Fatty acids, oxylipins and bile acids in cardiac blood plasma of high-fat-fed 129S1 male mice

Male 129S1 mice, a strain resistant to diet-induced metabolic syndrome, were fed a diet with 60% of calories from fat for 12 weeks. After a short fast, blood was taken by cardiac puncture, giving systemic (peripheral) plasma. Free fatty acids, oxylipins and bile acids were measured by reversed-phase chromatography with negative-mode mass spectrometry.

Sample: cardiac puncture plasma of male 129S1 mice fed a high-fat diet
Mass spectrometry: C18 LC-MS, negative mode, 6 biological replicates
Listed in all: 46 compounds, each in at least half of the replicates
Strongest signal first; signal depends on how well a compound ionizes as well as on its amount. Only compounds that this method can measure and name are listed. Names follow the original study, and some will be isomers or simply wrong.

Oleic acid; Linoleic acid; Tauroursodeoxycholic acid; Docosahexaenoic acid; Arachidonic acid; 12,13-DiHOME; Palmitic acid; Glucose; Arachidic acid; Palmitoleic acid; Stearic acid; Heptadecanoic acid; 4-Hydroxyphenylacetic acid; Myristoleic acid; Docosapentaenoic acid; Eicosanedioic acid; Adrenic acid; Pentadecanoic acid; Sebacic acid; Capric acid; Lauric acid; 15-HETE.
Eicosatrienoic acid; Taurochenodeoxycholic acid; Nonadecanoic acid; Eicosenoic acid; Indoleacetic acid; Eicosadienoic acid; 12-HETE; 2-Hydroxyhexadecanoic acid; 16-Hydroxypalmitic acid; 2-Hydroxyoleic acid; 2-Hydroxystearic acid; Hexadecanedioic acid; Tetradecanedioic acid; 17-Methylstearic acid; Myristic acid; Tridecanoic acid; 13-Docosenoic acid; 3-Hydroxydecanoic acid; Taurocholic acid; 3-Methyladipic acid; Azelaic acid; N-Acetyltyrosine.
13-HODE; Palmitoylethanolamide.

Oleic and linoleic acids are the most abundant signals, closely followed by the taurine-conjugated bile acid tauroursodeoxycholic acid and then by docosahexaenoic and arachidonic acids.